Title: 7-Methylguanosine

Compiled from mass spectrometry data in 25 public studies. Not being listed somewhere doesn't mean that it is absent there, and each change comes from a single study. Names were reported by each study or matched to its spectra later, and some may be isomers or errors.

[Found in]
* urine (Homo sapiens) [3 studies]
* cultured cells (Saccharomyces cerevisiae) [2 studies]
* hemolymph (Cherax tenuimanus) [1 study]
* mother bulb (Corydalis yanhusuo) [1 study]
* son bulb (Corydalis yanhusuo) [1 study]
* fruit (Eriobotrya japonica) [1 study]
* prostate (Homo sapiens) [1 study]
* jejunum lumen (Homo sapiens) [1 study]
* MIA PaCa-2 cells (Homo sapiens) [1 study]
* blood plasma (Homo sapiens) [1 study]
* hematopoietic stem and progenitor cells (Mus musculus) [1 study]
* CD8+ T cells (Mus musculus) [1 study]
* embryonic liver (Mus musculus) [1 study]
* embryonic cerebrospinal fluid (Mus musculus) [1 study]
* blood serum (Mus musculus) [1 study]
* kidney (Mus musculus) [1 study]
* spleen (Mus musculus) [1 study]
* feces (Mus musculus) [1 study]
* brain (Mus musculus) [1 study]
* fruit (Phoenix dactylifera) [1 study]
* infected red blood cells (Plasmodium falciparum with Homo sapiens) [1 study]
* small intestine lumen (microbial community with Homo sapiens) [1 study]
* stool (microbial community with Homo sapiens) [1 study]

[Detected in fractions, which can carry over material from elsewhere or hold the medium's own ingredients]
* cultured cells, culture medium (Eggerthella lenta) [1 study]
* cardiac fibroblasts, culture medium (Homo sapiens) [1 study]
* culture medium (Mus musculus) [1 study]
* cultured cells, mRNA-enriched RNA (Thermococcus sp. AM4) [1 study]

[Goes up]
* met6 knockout Saccharomyces cerevisiae CEN.PK cells | 2 h methionine removal vs 0 h (methionine-supplemented) | 2.8× (n=3)
* met6 knockout Saccharomyces cerevisiae CEN.PK cells | 4 h methionine removal vs 0 h (methionine-supplemented) | 17× (n=3)
* met6 knockout Saccharomyces cerevisiae CEN.PK cells | 15 h methionine removal vs 0 h (methionine-supplemented) | 17× (n=3)
* SAM1 SAM2 double-knockout Saccharomyces cerevisiae cells (CEN.PK) | 4 h after SAM withdrawal vs 0 h | 2× (n=3)
* SAM1 SAM2 double-knockout Saccharomyces cerevisiae cells (CEN.PK) | 6 h after SAM withdrawal vs 0 h | 2.2× (n=3)
* culture medium conditioned by activated mouse OT-I CD8+ T cells vs cell culture medium without cells, incubated for 30 h | medium after 30 h of activated T cell culture vs blank medium at 30 h | 1.6× (n=3)
* culture medium conditioned by activated mouse OT-I CD8+ T cells vs cell culture medium without cells, incubated for 48 h | medium after 48 h of activated T cell culture vs blank medium at 48 h | 3.6× (n=3)

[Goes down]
* feces of female C57BL/6J mice bearing subcutaneous tumors | high-cellulose purified diet with 8% inulin vs low-fiber purified diet, both with anti-PD-1 | 2.7× (n=6)